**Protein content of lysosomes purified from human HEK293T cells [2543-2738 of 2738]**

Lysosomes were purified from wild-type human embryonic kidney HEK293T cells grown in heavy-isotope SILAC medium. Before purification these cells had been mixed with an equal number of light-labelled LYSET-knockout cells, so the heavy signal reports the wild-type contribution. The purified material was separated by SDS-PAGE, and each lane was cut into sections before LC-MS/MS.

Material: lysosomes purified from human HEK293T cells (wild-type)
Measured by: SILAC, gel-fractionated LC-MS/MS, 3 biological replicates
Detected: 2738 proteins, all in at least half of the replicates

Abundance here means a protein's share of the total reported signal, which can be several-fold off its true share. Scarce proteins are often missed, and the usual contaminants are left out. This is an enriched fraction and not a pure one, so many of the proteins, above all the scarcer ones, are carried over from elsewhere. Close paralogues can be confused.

| rank | gene | description | amount (ppm) |
| --- | --- | --- | --- |
| 2543 | PCDH17 | Protocadherin-17 | 3.8 |
| 2544 | IPO8 | Importin-8 | 3.8 |
| 2545 | GCC2 | GRIP and coiled-coil domain-containing protein 2 | 3.8 |
| 2546 | FBN2 | Fibrillin-2 | 3.8 |
| 2547 | MYO5A | Unconventional myosin-Va | 3.7 |
| 2548 | TNFSF9 | Tumor necrosis factor ligand superfamily member 9 | 3.7 |
| 2549 | NIPSNAP3A | Protein NipSnap homolog 3A | 3.7 |
| 2550 | RASAL2 | Ras GTPase-activating protein nGAP | 3.7 |
| 2551 | OBSL1 | Obscurin-like protein 1 | 3.7 |
| 2552 | CHPF2 | Chondroitin sulfate glucuronyltransferase | 3.7 |
| 2553 | ROCK1 | Rho-associated protein kinase 1 | 3.7 |
| 2554 | TBR1 | T-box brain protein 1 | 3.7 |
| 2555 | CLGN | Calmegin | 3.6 |
| 2556 | B4GALT1 | Beta-1,4-galactosyltransferase 1 | 3.6 |
| 2557 | ERMP1 | Endoplasmic reticulum metallopeptidase 1 | 3.6 |
| 2558 | POLG | DNA polymerase subunit gamma-1 | 3.6 |
| 2559 | ARHGAP1 | Rho GTPase-activating protein 1 | 3.6 |
| 2560 | MPDZ | Multiple PDZ domain protein | 3.6 |
| 2561 | SEC24A | Protein transport protein Sec24A | 3.5 |
| 2562 | CDC42SE2 | CDC42 small effector protein 2 | 3.5 |
| 2563 | ANAPC5 | Anaphase-promoting complex subunit 5 | 3.5 |
| 2564 | ULK1 | Serine/threonine-protein kinase ULK1 | 3.4 |
| 2565 | PUM1 | Pumilio homolog 1 | 3.4 |
| 2566 | AMER1 | APC membrane recruitment protein 1 | 3.4 |
| 2567 | ALCAM | CD166 antigen | 3.4 |
| 2568 | MAGI3 | Membrane-associated guanylate kinase, WW and PDZ domain-containing protein 3 | 3.4 |
| 2569 | PTPN9 | Tyrosine-protein phosphatase non-receptor type 9 | 3.4 |
| 2570 | CAPNS1 | Calpain small subunit 1 | 3.3 |
| 2571 | POLR3B | DNA-directed RNA polymerase III subunit RPC2 | 3.3 |
| 2572 | POGZ | Pogo transposable element with ZNF domain | 3.3 |
| 2573 | UBAP1 | Ubiquitin-associated protein 1 | 3.3 |
| 2574 | AAMP | Angio-associated migratory cell protein | 3.3 |
| 2575 | PIEZO1 | Piezo-type mechanosensitive ion channel component 1 | 3.3 |
| 2576 | PCDH19 | Protocadherin-19 | 3.3 |
| 2577 | ARRDC4 | Arrestin domain-containing protein 4 | 3.2 |
| 2578 | TNPO3 | Transportin-3 | 3.2 |
| 2579 | NOSIP | Nitric oxide synthase-interacting protein | 3.2 |
| 2580 | TGFBR3 | Transforming growth factor beta receptor type 3 | 3.1 |
| 2581 | MTMR14 | Phosphatidylinositol-3,5-bisphosphate 3-phosphatase MTMR14 | 3.1 |
| 2582 | SPAST | Spastin | 3.1 |
| 2583 | COLEC12 | Collectin-12 | 3.1 |
| 2584 | CDV3 | Protein CDV3 homolog | 3.1 |
| 2585 | ARIH2 | E3 ubiquitin-protein ligase ARIH2 | 3.1 |
| 2586 | SLC46A1 | Proton-coupled folate transporter | 3.1 |
| 2587 | GXYLT1 | Glucoside xylosyltransferase 1 | 3 |
| 2588 | SLC4A4 | Electrogenic sodium bicarbonate cotransporter 1 | 3 |
| 2589 | COG4 | Conserved oligomeric Golgi complex subunit 4 | 3 |
| 2590 | ARFGEF2 | Brefeldin A-inhibited guanine nucleotide-exchange protein 2 | 2.9 |
| 2591 | EDC4 | Enhancer of mRNA-decapping protein 4 | 2.9 |
| 2592 | ABHD5 | 1-acylglycerol-3-phosphate O-acyltransferase ABHD5 | 2.9 |
| 2593 | DUSP9 | Dual specificity protein phosphatase 9 | 2.9 |
| 2594 | MAN2A2 | Alpha-mannosidase 2x | 2.8 |
| 2595 | RFC1 | Replication factor C subunit 1 | 2.8 |
| 2596 | POLA1 | DNA polymerase alpha catalytic subunit | 2.8 |
| 2597 | C19orf25 | UPF0449 protein C19orf25 | 2.8 |
| 2598 | ALG9 | Alpha-1,2-mannosyltransferase ALG9 | 2.8 |
| 2599 | GAK | Cyclin-G-associated kinase | 2.8 |
| 2600 | SRCAP | Helicase SRCAP | 2.7 |
| 2601 | UGGT2 | UDP-glucose:glycoprotein glucosyltransferase 2 | 2.7 |
| 2602 | SF3A1 | Splicing factor 3A subunit 1 | 2.7 |
| 2603 | GEMIN5 | Gem-associated protein 5 | 2.7 |
| 2604 | SLC29A2 | Equilibrative nucleoside transporter 2 | 2.7 |
| 2605 | NAE1 | NEDD8-activating enzyme E1 regulatory subunit | 2.7 |
| 2606 | ZDHHC8 | Palmitoyltransferase ZDHHC8 | 2.7 |
| 2607 | HIP1R | Huntingtin-interacting protein 1-related protein | 2.6 |
| 2608 | RUFY1 | RUN and FYVE domain-containing protein 1 | 2.6 |
| 2609 | MYO18A | Unconventional myosin-XVIIIa | 2.6 |
| 2610 | TAOK2 | Serine/threonine-protein kinase TAO2 | 2.6 |
| 2611 | PLEKHA7 | Pleckstrin homology domain-containing family A member 7 | 2.6 |
| 2612 | STAT3 | Signal transducer and activator of transcription 3 | 2.6 |
| 2613 | RSRC2 | Arginine/serine-rich coiled-coil protein 2 | 2.6 |
| 2614 | ITGA5 | Integrin alpha-5 | 2.5 |
| 2615 | FERMT2 | Fermitin family homolog 2 | 2.5 |
| 2616 | EXOC8 | Exocyst complex component 8 | 2.5 |
| 2617 | NBAS | NBAS subunit of NRZ tethering complex | 2.5 |
| 2618 | ECPAS | Proteasome adapter and scaffold protein ECM29 | 2.4 |
| 2619 | IPO11 | Importin-11 | 2.4 |
| 2620 | ROBO2 | Roundabout homolog 2 | 2.3 |
| 2621 | RTN1 | Reticulon-1 | 2.3 |
| 2622 | HEBP2 | Heme-binding protein 2 | 2.3 |
| 2623 | SLC16A10 | Monocarboxylate transporter 10 | 2.3 |
| 2624 | SCRN1 | Secernin-1 | 2.3 |
| 2625 | FLAD1 | FAD synthase | 2.3 |
| 2626 | PCNX1 | Pecanex-like protein 1 | 2.3 |
| 2627 | PIK3R3 | Phosphatidylinositol 3-kinase regulatory subunit gamma | 2.2 |
| 2628 | NPLOC4 | Nuclear protein localization protein 4 homolog | 2.2 |
| 2629 | SLC38A10 | Solute carrier family 38 member 10 | 2.2 |
| 2630 | SLC26A2 | Sulfate transporter | 2.2 |
| 2631 | VCPIP1 | Deubiquitinating protein VCPIP1 | 2.2 |
| 2632 | NIPBL | Nipped-B-like protein | 2.2 |
| 2633 | PATJ | InaD-like protein | 2.2 |
| 2634 | MCOLN3 | Mucolipin-3 | 2.1 |
| 2635 | SEC24C | Protein transport protein Sec24C | 2.1 |
| 2636 | NEU3 | Sialidase-3 | 2.1 |
| 2637 | DPY19L1 | Protein C-mannosyl-transferase DPY19L1 | 2.1 |
| 2638 | SYNRG | Synergin gamma | 2.1 |
| 2639 | MAGI1 | Membrane-associated guanylate kinase, WW and PDZ domain-containing protein 1 | 2.1 |
| 2640 | HIP1 | Huntingtin-interacting protein 1 | 2.1 |
| 2641 | CCDC14 | Coiled-coil domain-containing protein 14 | 2 |
| 2642 | APBB1 | Amyloid beta precursor protein binding family B member 1 | 2 |
| 2643 | TCAF1 | TRPM8 channel-associated factor 1 | 2 |
| 2644 | GPSM1 | G-protein-signaling modulator 1 | 2 |
| 2645 | SEC31A | Protein transport protein Sec31A | 2 |
| 2646 | KIAA1671 | Uncharacterized protein KIAA1671 | 2 |
| 2647 | MT-ND1 | NADH-ubiquinone oxidoreductase chain 1 | 2 |
| 2648 | SLC9A6 | Sodium/hydrogen exchanger 6 | 1.9 |
| 2649 | CACNA2D2 | Voltage-dependent calcium channel subunit alpha-2/delta-2 | 1.9 |
| 2650 | MZT2B | Mitotic-spindle organizing protein 2B | 1.9 |
| 2651 | RGMA | Repulsive guidance molecule A | 1.9 |
| 2652 | EPHB1 | Ephrin type-B receptor 1 | 1.9 |
| 2653 | GLRX3 | Glutaredoxin-3 | 1.9 |
| 2654 | ARHGAP35 | Rho GTPase-activating protein 35 | 1.8 |
| 2655 | FLT1 | Vascular endothelial growth factor receptor 1 | 1.8 |
| 2656 | RABGGTA | Geranylgeranyl transferase type-2 subunit alpha | 1.8 |
| 2657 | SZT2 | KICSTOR complex protein SZT2 | 1.8 |
| 2658 | CBARP | Voltage-dependent calcium channel beta subunit-associated regulatory protein | 1.8 |
| 2659 | CMTM6 | CKLF-like MARVEL transmembrane domain-containing protein 6 | 1.7 |
| 2660 | MDN1 | Midasin | 1.7 |
| 2661 | DCTN4 | Dynactin subunit 4 | 1.7 |
| 2662 | ZNF638 | Zinc finger protein 638 | 1.7 |
| 2663 | PPP1R7 | Protein phosphatase 1 regulatory subunit 7 | 1.6 |
| 2664 | LATS1 | Serine/threonine-protein kinase LATS1 | 1.6 |
| 2665 | PALD1 | Paladin | 1.6 |
| 2666 | EVA1B | Protein eva-1 homolog B | 1.6 |
| 2667 | NAPEPLD | N-acyl-phosphatidylethanolamine-hydrolyzing phospholipase D | 1.6 |
| 2668 | MGAT4B | Alpha-1,3-mannosyl-glycoprotein 4-beta-N-acetylglucosaminyltransferase B | 1.6 |
| 2669 | AGPAT4 | 1-acyl-sn-glycerol-3-phosphate acyltransferase delta | 1.5 |
| 2670 | ARHGAP21 | Rho GTPase-activating protein 21 | 1.5 |
| 2671 | PCNX3 | Pecanex-like protein 3 | 1.5 |
| 2672 | TPGS1 | Tubulin polyglutamylase complex subunit 1 | 1.5 |
| 2673 | TRPM7 | Transient receptor potential cation channel subfamily M member 7 | 1.5 |
| 2674 | COL14A1 | Collagen alpha-1(XIV) chain | 1.4 |
| 2675 | PCNT | Pericentrin | 1.4 |
| 2676 | AMFR | E3 ubiquitin-protein ligase AMFR | 1.4 |
| 2677 | ANKIB1 | Ankyrin repeat and IBR domain-containing protein 1 | 1.4 |
| 2678 | MICALL1 | MICAL-like protein 1 | 1.4 |
| 2679 | MAGED1 | Melanoma-associated antigen D1 | 1.3 |
| 2680 | INF2 | Inverted formin-2 | 1.3 |
| 2681 | RPS6KA3 | Ribosomal protein S6 kinase alpha-3 | 1.3 |
| 2682 | TENM3 | Teneurin-3 | 1.2 |
| 2683 | DOCK9 | Dedicator of cytokinesis protein 9 | 1.2 |
| 2684 | KPNA4 | Importin subunit alpha-3 | 1.2 |
| 2685 | HAUS8 | HAUS augmin-like complex subunit 8 | 1.2 |
| 2686 | SYMPK | Symplekin | 1.2 |
| 2687 | PRKCB | Protein kinase C beta type | 1.2 |
| 2688 | MTO1 | 5-taurinomethyluridine-[tRNA] synthase subunit MTO1, mitochondrial | 1.1 |
| 2689 | POM121C | Nuclear envelope pore membrane protein POM 121C | 1.1 |
| 2690 | SEC16A | Protein transport protein Sec16A | 1.1 |
| 2691 | OXR1 | Oxidation resistance protein 1 | 1.1 |
| 2692 | LRIG2 | Leucine-rich repeats and immunoglobulin-like domains protein 2 | 1.1 |
| 2693 | CLMN | Calmin | 1.1 |
| 2694 | ANAPC1 | Anaphase-promoting complex subunit 1 | 1.1 |
| 2695 | TPCN1 | Two pore channel protein 1 | 1.1 |
| 2696 | RAPGEF6 | Rap guanine nucleotide exchange factor 6 | 1.1 |
| 2697 | CD109 | CD109 antigen | 1 |
| 2698 | CHUK | Inhibitor of nuclear factor kappa-B kinase subunit alpha | 1 |
| 2699 | TRPM4 | Transient receptor potential cation channel subfamily M member 4 | 1 |
| 2700 | GTPBP2 | GTP-binding protein 2 | 1 |
| 2701 | KCNK5 | Potassium channel subfamily K member 5 | 0.98 |
| 2702 | SLC9A7 | Sodium/hydrogen exchanger 7 | 0.97 |
| 2703 | ABHD17C | Alpha/beta hydrolase domain-containing protein 17C | 0.95 |
| 2704 | OFD1 | Centriole and centriolar satellite protein OFD1 | 0.94 |
| 2705 | CELSR3 | Cadherin EGF LAG seven-pass G-type receptor 3 | 0.93 |
| 2706 | PLCB3 | 1-phosphatidylinositol 4,5-bisphosphate phosphodiesterase beta-3 | 0.91 |
| 2707 | ARHGEF12 | Rho guanine nucleotide exchange factor 12 | 0.88 |
| 2708 | DHTKD1 | 2-oxoadipate dehydrogenase complex component E1 | 0.87 |
| 2709 | INTS7 | Integrator complex subunit 7 | 0.84 |
| 2710 | NF1 | Neurofibromin | 0.83 |
| 2711 | BSDC1 | BSD domain-containing protein 1 | 0.8 |
| 2712 | ATG2A | Autophagy-related protein 2 homolog A | 0.78 |
| 2713 | SLC44A2 | Choline transporter-like protein 2 | 0.78 |
| 2714 | ANKS1A | Ankyrin repeat and SAM domain-containing protein 1A | 0.74 |
| 2715 | TMEM259 | Membralin | 0.72 |
| 2716 | ALG1 | Chitobiosyldiphosphodolichol beta-mannosyltransferase | 0.7 |
| 2717 | TKFC | Triokinase/FMN cyclase | 0.69 |
| 2718 | PLD2 | Phospholipase D2 | 0.66 |
| 2719 | ZFYVE9 | Zinc finger FYVE domain-containing protein 9 | 0.65 |
| 2720 | IQGAP2 | Ras GTPase-activating-like protein IQGAP2 | 0.65 |
| 2721 | UBE4B | Ubiquitin conjugation factor E4 B | 0.62 |
| 2722 | NEURL4 | Neuralized-like protein 4 | 0.61 |
| 2723 | ARFGEF1 | Brefeldin A-inhibited guanine nucleotide-exchange protein 1 | 0.61 |
| 2724 | DRG2 | Developmentally-regulated GTP-binding protein 2 | 0.61 |
| 2725 | EPG5 | Ectopic P granules protein 5 homolog | 0.59 |
| 2726 | PNPLA6 | Patatin-like phospholipase domain-containing protein 6 | 0.58 |
| 2727 | CHMP7 | Charged multivesicular body protein 7 | 0.57 |
| 2728 | PRPSAP1 | Phosphoribosyl pyrophosphate synthase-associated protein 1 | 0.57 |
| 2729 | TARBP1 | tRNA (guanosine(18)-2'-O)-methyltransferase TARBP1 | 0.56 |
| 2730 | SLC22A5 | Organic cation/carnitine transporter 2 | 0.53 |
| 2731 | ADAMTS1 | A disintegrin and metalloproteinase with thrombospondin motifs 1 | 0.48 |
| 2732 | SBF1 | Myotubularin-related protein 5 | 0.39 |
| 2733 | MLF1 | Myeloid leukemia factor 1 | 0.38 |
| 2734 | PLCH1 | 1-phosphatidylinositol 4,5-bisphosphate phosphodiesterase eta-1 | 0.37 |
| 2735 | ANKHD1 | Ankyrin repeat and KH domain-containing protein 1 | 0.37 |
| 2736 | ABHD13 | Protein ABHD13 | 0.24 |
| 2737 | MARCHF9 | E3 ubiquitin-protein ligase MARCHF9 | 0.16 |
| 2738 | MID2 | Probable E3 ubiquitin-protein ligase MID2 | 0.14 |